== Mus musculus Zfp1005 (Zinc finger protein 1005) ==

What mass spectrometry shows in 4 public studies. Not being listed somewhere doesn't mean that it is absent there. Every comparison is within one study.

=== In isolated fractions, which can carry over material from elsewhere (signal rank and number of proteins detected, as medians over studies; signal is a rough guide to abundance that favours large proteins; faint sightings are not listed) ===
• early differentiated embryonic stem cells, chromatin  #730 of 4200 (1 study)
• embryonic stem cells, chromatin  #660 of 3400 (2 studies, 620 to 690)

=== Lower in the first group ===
• 72 h of epiblast-like cell induction vs untreated, in mouse embryonic stem cells (E14TG2a) differentiated towards epiblast-like cells: 1.9× (n=4)
• epiblast-like stem cells (72 h) vs 2iL ground state, in mouse E14Tg2a embryonic stem cells: 2.7× (n=3)
• 2iL to serum/LIF for 7 days vs 2iL, in mouse E14Tg2a embryonic stem cells: 2.2× (n=3)